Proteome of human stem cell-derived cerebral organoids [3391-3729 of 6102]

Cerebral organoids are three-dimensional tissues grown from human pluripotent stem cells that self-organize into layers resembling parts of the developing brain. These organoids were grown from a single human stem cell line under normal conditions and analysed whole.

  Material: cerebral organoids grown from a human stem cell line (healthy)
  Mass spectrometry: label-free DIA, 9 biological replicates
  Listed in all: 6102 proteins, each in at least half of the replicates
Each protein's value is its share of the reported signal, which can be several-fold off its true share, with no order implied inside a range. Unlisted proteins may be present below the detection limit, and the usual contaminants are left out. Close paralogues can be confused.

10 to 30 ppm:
  AADAT, Kynurenine/alpha-aminoadipate aminotransferase, mitochondrial
  ABR, Active breakpoint cluster region-related protein
  ACSL1, Long-chain-fatty-acid--CoA ligase 1
  ADGRL1, Adhesion G protein-coupled receptor L1
  ADI1, Acireductone dioxygenase
  ALDH3A2, Aldehyde dehydrogenase family 3 member A2
  AMOT, Angiomotin
  AMPD3, AMP deaminase 3
  ANK1/ANK2/ANK3, Ankyrin-1
  ANKMY2, Ankyrin repeat and MYND domain-containing protein 2
  ARFIP2, Arfaptin-2
  ARHGAP33, Rho GTPase-activating protein 33
  ARIH2, E3 ubiquitin-protein ligase ARIH2
  ARL2, ADP-ribosylation factor-like protein 2
  ARL2BP, ADP-ribosylation factor-like protein 2-binding protein
  ARL6IP5, PRA1 family protein 3
  ATF2, Cyclic AMP-dependent transcription factor ATF-2
  ATP11C, Phospholipid-transporting ATPase IG
  ATP1B2, Sodium/potassium-transporting ATPase subunit beta-2
  ATP4A, Potassium-transporting ATPase alpha chain 1
  ATP5MK, ATP synthase F(0) complex subunit k, mitochondrial
  AVEN, Cell death regulator Aven
  BAIAP2, BAR/IMD domain-containing adapter protein 2
  BAX, Apoptosis regulator BAX
  BCCIP, BRCA2 and CDKN1A-interacting protein
  BCL7C, B-cell CLL/lymphoma 7 protein family member C
  BICD2, Protein bicaudal D homolog 2
  BRD8, Bromodomain-containing protein 8
  BRK1, Protein BRICK1
  BUD23, 18S rRNA (guanine-N(7))-methyltransferase
  C19orf25, UPF0449 protein C19orf25
  C2orf69, Mitochondrial protein C2orf69
  C4B, Complement C4-B
  CA13, Carbonic anhydrase 13
  CAMKV, CaM kinase-like vesicle-associated protein
  CASP7, Caspase-7
  CCN3, CCN family member 3
  CD99L2, CD99 antigen-like protein 2
  CENPF, Centromere protein F
  CEP41, Centrosomal protein of 41 kDa
  CEP43, Centrosomal protein 43
  CGNL1, Cingulin-like protein 1
  CHPF, Chondroitin sulfate synthase 2
  CLEC19A, C-type lectin domain family 19 member A
  CLUHP3, Putative protein CLUHP3
  CMPK2, UMP-CMP kinase 2, mitochondrial
  CNN1, Calponin-1
  CNTN4, Contactin-4
  COL5A2, Collagen alpha-2(V) chain
  COL9A2, Collagen alpha-2(IX) chain
  COPB1, Coatomer subunit beta
  COPE, Coatomer subunit epsilon
  COPG1, Coatomer subunit gamma-1
  COX4I1, Cytochrome c oxidase subunit 4 isoform 1, mitochondrial
  CPD, Carboxypeptidase D
  CPNE4, Copine-4
  CPNE5, Copine-5
  CRBN, Protein cereblon
  CRTAP, Cartilage-associated protein
  CTR9, RNA polymerase-associated protein CTR9 homolog
  DAXX, Death domain-associated protein 6
  DCAF11, DDB1- and CUL4-associated factor 11
  DDI2, Protein DDI1 homolog 2
  DIS3L2, DIS3-like exonuclease 2
  DLG2, Disks large homolog 2
  DMWD, Dystrophia myotonica WD repeat-containing protein
  DPP8, Dipeptidyl peptidase 8
  DSC2, Desmocollin-2
  DTYMK, Thymidylate kinase
  EFEMP2, EGF-containing fibulin-like extracellular matrix protein 2
  EFNB1, Ephrin-B1
  EGLN1, Egl nine homolog 1
  EHD1, EH domain-containing protein 1
  EHMT1, Histone-lysine N-methyltransferase EHMT1
  EIF2B5, Translation initiation factor eIF2B subunit epsilon
  EIF3C, Eukaryotic translation initiation factor 3 subunit C
  EIF3E, Eukaryotic translation initiation factor 3 subunit E
  ELAVL3, ELAV-like protein 3
  ELOA, Elongin-A
  ELP2, Elongator complex protein 2
  ELP3, Elongator complex protein 3
  EML6, Echinoderm microtubule-associated protein-like 6
  ENPP4, Bis(5'-adenosyl)-triphosphatase ENPP4
  EPHA7, Ephrin type-A receptor 7
  EXT2, Exostosin-2
  FADD, FAS-associated death domain protein
  FAM120C, Constitutive coactivator of PPAR-gamma-like protein 2
  FAM177A1, Protein FAM177A1
  FBXO30, F-box only protein 30
  FBXO44, F-box only protein 44
  FECH, Ferrochelatase, mitochondrial
  FGGY, FGGY carbohydrate kinase domain-containing protein
  FKBP15, FK506-binding protein 15
  FLRT3, Leucine-rich repeat transmembrane protein FLRT3
  FREM2, FRAS1-related extracellular matrix protein 2
  FRMD4A, FERM domain-containing protein 4A
  FXN, Frataxin, mitochondrial
  GAB1, GRB2-associated-binding protein 1
  GANC, Neutral alpha-glucosidase C
  GBP1, Guanylate-binding protein 1
  GCAT, 2-amino-3-ketobutyrate coenzyme A ligase, mitochondrial
  GCN1, Stalled ribosome sensor GCN1
  GDF10, Growth/differentiation factor 10
  GEMIN5, Gem-associated protein 5
  GNB4, Guanine nucleotide-binding protein subunit beta-4
  GOLGA1, Golgin subfamily A member 1
  GOLGB1, Golgin subfamily B member 1
  GRIP1, Glutamate receptor-interacting protein 1
  GTF2A2, Transcription initiation factor IIA subunit 2
  GTF2B, Transcription initiation factor IIB
  GTF3C2, General transcription factor 3C polypeptide 2
  HDAC1, Histone deacetylase 1
  HDAC7, Histone deacetylase 7
  HLA-A, HLA class I histocompatibility antigen, A alpha chain
  HLCS, Biotin--protein ligase
  HMBOX1, Homeobox-containing protein 1
  HMGCS2, Hydroxymethylglutaryl-CoA synthase, mitochondrial
  HPF1, Histone PARylation factor 1
  HSPA12A, Heat shock 70 kDa protein 12A
  IKZF4, Zinc finger protein Eos
  INSM1, Insulinoma-associated protein 1
  ISCA2, Iron-sulfur cluster assembly 2 homolog, mitochondrial
  ISY1, Pre-mRNA-splicing factor ISY1 homolog
  JAKMIP1, Janus kinase and microtubule-interacting protein 1
  JUP, Junction plakoglobin
  KAT8, Histone acetyltransferase KAT8
  KCTD7, BTB/POZ domain-containing protein KCTD7
  KIAA1143, Uncharacterized protein KIAA1143
  KIF13B, Kinesin-like protein KIF13B
  KIF3B, Kinesin-like protein KIF3B
  KLHDC4, Kelch domain-containing protein 4
  KPNA4, Importin subunit alpha-3
  KRR1, KRR1 small subunit processome component homolog
  KRT19, Keratin, type I cytoskeletal 19
  LAMTOR2, Ragulator complex protein LAMTOR2
  LIPA, Lysosomal acid lipase/cholesteryl ester hydrolase
  LNPK, Endoplasmic reticulum junction formation protein lunapark
  LRRC20, Leucine-rich repeat-containing protein 20
  LRSAM1, E3 ubiquitin-protein ligase LRSAM1
  LUZP1, Leucine zipper protein 1
  LYN, Tyrosine-protein kinase Lyn
  LYRM4, LYR motif-containing protein 4
  MAGED2, Melanoma-associated antigen D2
  MAPDA, N6-Methyl-AMP deaminase
  MAPK8, Mitogen-activated protein kinase 8
  MBD1, Methyl-CpG-binding domain protein 1
  ME1, NADP-dependent malic enzyme
  MED12L, Mediator of RNA polymerase II transcription subunit 12-like protein
  MEX3A, RNA-binding protein MEX3A
  MIA3, Transport and Golgi organization protein 1 homolog
  MIEN1, Migration and invasion enhancer 1
  MIER1, Mesoderm induction early response protein 1
  MKLN1, Muskelin
  MLEC, Malectin
  MMAB, Corrinoid adenosyltransferase MMAB
  MPPED2, Metallophosphoesterase MPPED2
  MRPS11, Small ribosomal subunit protein uS11m
  MRPS22, Small ribosomal subunit protein mS22
  MRPS23, Small ribosomal subunit protein mS23
  MRTFA, Myocardin-related transcription factor A
  MRTO4, mRNA turnover protein 4 homolog
  MSRB2, Methionine-R-sulfoxide reductase B2, mitochondrial
  MTA2, Metastasis-associated protein MTA2
  MTRES1, Mitochondrial transcription rescue factor 1
  MTRR, Methionine synthase reductase
  MTSS2, Protein MTSS 2
  MYBBP1A, Myb-binding protein 1A
  NAT1, Arylamine N-acetyltransferase 1
  NCBP2, Nuclear cap-binding protein subunit 2
  NCDN, Neurochondrin
  NDUFS2, NADH dehydrogenase [ubiquinone] iron-sulfur protein 2, mitochondrial
  NDUFS3, NADH dehydrogenase [ubiquinone] iron-sulfur protein 3, mitochondrial
  NECAP2, Adaptin ear-binding coat-associated protein 2
  NEFH, Neurofilament heavy polypeptide
  NHERF2, Na(+)/H(+) exchange regulatory cofactor NHE-RF2
  NHSL1, NHS-like protein 1
  NOTCH3, Neurogenic locus notch homolog protein 3
  NRP2, Neuropilin-2
  NRXN2, Neurexin-2
  NSL1, Kinetochore-associated protein NSL1 homolog
  NSRP1, Nuclear speckle splicing regulatory protein 1
  NUDT18, 8-oxo-dGDP phosphatase NUDT18
  NUDT2, Bis(5'-nucleosyl)-tetraphosphatase [asymmetrical]
  OGFOD1, Prolyl 3-hydroxylase OGFOD1
  OSBPL2, Oxysterol-binding protein-related protein 2
  PALS1, Protein PALS1
  PAMR1, Inactive serine protease PAMR1
  PCDH7, Protocadherin-7
  PCDHB2, Protocadherin beta-2
  PELP1, Proline-, glutamic acid- and leucine-rich protein 1
  PHLDB1, Pleckstrin homology-like domain family B member 1
  PIP5K1C, Phosphatidylinositol 4-phosphate 5-kinase type-1 gamma
  PKP2, Plakophilin-2
  PLXNA2, Plexin-A2
  PNKP, Bifunctional polynucleotide phosphatase/kinase
  PODXL, Podocalyxin
  POLR2E, DNA-directed RNA polymerases I, II, and III subunit RPABC1
  PPM1F, Protein phosphatase 1F
  PPP1R12B, Protein phosphatase 1 regulatory subunit 12B
  PPP4R3A, Serine/threonine-protein phosphatase 4 regulatory subunit 3A
  PRKAG1, 5'-AMP-activated protein kinase subunit gamma-1
  PRKCI, Protein kinase C iota type
  PRPF6, Pre-mRNA-processing factor 6
  PRPH, Peripherin
  PSMF1, Proteasome inhibitor PI31 subunit
  PTGDS, Prostaglandin-H2 D-isomerase
  PTPRU, Receptor-type tyrosine-protein phosphatase U
  PUM1, Pumilio homolog 1
  PUM3, Pumilio homolog 3
  RAB12, Ras-related protein Rab-12
  RAB13, Ras-related protein Rab-13
  RBM28, RNA-binding protein 28
  RCOR1, REST corepressor 1
  RDH11, Retinol dehydrogenase 11
  RELN, Reelin
  REM2, GTP-binding protein REM 2
  RERE, Arginine-glutamic acid dipeptide repeats protein
  RHEB, GTP-binding protein Rheb
  RING1, E3 ubiquitin-protein ligase RING1
  RIOX2, Ribosomal oxygenase 2
  RMDN1, Regulator of microtubule dynamics protein 1
  RNF114, E3 ubiquitin-protein ligase RNF114
  RNF167, E3 ubiquitin-protein ligase RNF167
  RNF7, RING-box protein 2
  RPF2, Ribosome production factor 2 homolog
  RRAS2, Ras-related protein R-Ras2
  RSBN1L, Lysine-specific demethylase RSBN1L
  RTN4IP1, NAD(P)H oxidoreductase RTN4IP1, mitochondrial
  SAMD4B, Protein Smaug homolog 2
  SCAI, Protein SCAI
  SDF2, Stromal cell-derived factor 2
  SEC24A, Protein transport protein Sec24A
  SEMA3F, Semaphorin-3F
  SEMA4D, Semaphorin-4D
  SH3BP5L, SH3 domain-binding protein 5-like
  SH3D19, SH3 domain-containing protein 19
  SHROOM3, Protein Shroom3
  SIN3A, Paired amphipathic helix protein Sin3a
  SIRT2, NAD-dependent protein deacetylase sirtuin-2
  SLC25A11, Mitochondrial 2-oxoglutarate/malate carrier protein
  SLC25A13, Electrogenic aspartate/glutamate antiporter SLC25A13, mitochondrial
  SLC35F6, Solute carrier family 35 member F6
  SLC4A2, Anion exchange protein 2
  SLC9A2, Sodium/hydrogen exchanger 2
  SMARCA5, SWI/SNF-related matrix-associated actin-dependent regulator of chromatin subfamily A member 5
  SNAP29, Synaptosomal-associated protein 29
  SNRNP27, U4/U6.U5 small nuclear ribonucleoprotein 27 kDa protein
  SNTA1, Alpha-1-syntrophin
  SPAG1, Sperm-associated antigen 1
  SPAST, Spastin
  SPECC1L, Cytospin-A
  SPIRE1, Protein spire homolog 1
  SPNS1, Protein spinster homolog 1
  STARD10, START domain-containing protein 10
  STAT3, Signal transducer and activator of transcription 3
  STOM, Stomatin
  TACO1, Translational activator of cytochrome c oxidase 1
  TBCEL, Tubulin-specific chaperone cofactor E-like protein
  TBL3, Transducin beta-like protein 3
  TECPR2, Tectonin beta-propeller repeat-containing protein 2
  TENM3, Teneurin-3
  TENM4, Teneurin-4
  TH, Tyrosine 3-monooxygenase
  THBS1, Thrombospondin-1
  THTPA, Thiamine-triphosphatase
  TIGAR, Fructose-2,6-bisphosphatase TIGAR
  TIMM13, Mitochondrial import inner membrane translocase subunit Tim13
  TIMP3, Metalloproteinase inhibitor 3
  TIPRL, TIP41-like protein
  TM9SF3, Transmembrane 9 superfamily member 3
  TNIK, TRAF2 and NCK-interacting protein kinase
  TOR1A, Torsin-1A
  TPRKB, EKC/KEOPS complex subunit TPRKB
  TRAF2, TNF receptor-associated factor 2
  TRIP10, Cdc42-interacting protein 4
  TSPAN6, Tetraspanin-6
  TSR2, Pre-rRNA-processing protein TSR2 homolog
  TYW5, tRNA wybutosine-synthesizing protein 5
  UBR5, E3 ubiquitin-protein ligase UBR5
  UFM1, Ubiquitin-fold modifier 1
  USP10, Ubiquitin carboxyl-terminal hydrolase 10
  USP36, Ubiquitin carboxyl-terminal hydrolase 36
  USP47, Ubiquitin carboxyl-terminal hydrolase 47
  VPS16, Vacuolar protein sorting-associated protein 16 homolog
  VPS26C, Vacuolar protein sorting-associated protein 26C
  VPS72, Vacuolar protein sorting-associated protein 72 homolog
  WASH6P, WAS protein family homolog 6
  WASHC1/WASH6P, WASH complex subunit 1
  WDR36, WD repeat-containing protein 36
  WDR55, WD repeat-containing protein 55
  WDR70, WD repeat-containing protein 70
  WIPF1, WAS/WASL-interacting protein family member 1
  YTHDC1, YTH domain-containing protein 1
  YTHDF3/YTHDF1/YTHDF2, YTH domain-containing family protein 3
  ZFR, Zinc finger RNA-binding protein
  ZNF414, Zinc finger protein 414
  ZNF423, Zinc finger protein 423
  ZNF629, Zinc finger protein 629

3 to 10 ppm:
  ACSL3, Fatty acid CoA ligase Acsl3
  AQP1, Aquaporin-1
  ARB2A, Cotranscriptional regulator ARB2A
  ATF7IP, Activating transcription factor 7-interacting protein 1
  BSCL2, Seipin
  CLINT1, Clathrin interactor 1
  CLUH, Clustered mitochondria protein homolog
  CNTNAP4, Contactin-associated protein-like 4
  DCAF6, DDB1- and CUL4-associated factor 6
  ERF, ETS domain-containing transcription factor ERF
  GOPC, Golgi-associated PDZ and coiled-coil motif-containing protein
  INPP4A, Inositol polyphosphate-4-phosphatase type I A
  INPPL1, Phosphatidylinositol 3,4,5-trisphosphate 5-phosphatase 2
  KDM4B, Lysine-specific demethylase 4B
  LANCL3, LanC-like protein 3
  LRRC57, Leucine-rich repeat-containing protein 57
  MCM3, DNA replication licensing factor MCM3
  MRPS27, Small ribosomal subunit protein mS27
  MTREX, Exosome RNA helicase MTR4
  NFAT5, Nuclear factor of activated T-cells 5
  OCIAD1, OCIA domain-containing protein 1
  PARD3, Partitioning defective 3 homolog
  PARD3B, Partitioning defective 3 homolog B
  PARD6B, Partitioning defective 6 homolog beta
  PHC1, Polyhomeotic-like protein 1
  PLXNA3, Plexin-A3
  PPP3CC, Serine/threonine-protein phosphatase 2B catalytic subunit gamma isoform
  PTPRG, Receptor-type tyrosine-protein phosphatase gamma
  PUS7, Pseudouridylate synthase 7 homolog
  RNF146, E3 ubiquitin-protein ligase RNF146
  RRP1, Ribosomal RNA processing protein 1 homolog A
  SAMD1, Sterile alpha motif domain-containing protein 1
  SEC24B, Protein transport protein Sec24B
  SERPINA3, Alpha-1-antichymotrypsin
  SIRPA, Tyrosine-protein phosphatase non-receptor type substrate 1
  SNTB2, Beta-2-syntrophin
  SPAG7, Sperm-associated antigen 7
  SPDL1, Protein Spindly
  TOX3/TOX4/TOX, TOX high mobility group box family member 3
  TRIP11, Thyroid receptor-interacting protein 11
  VPS37B, Vacuolar protein sorting-associated protein 37B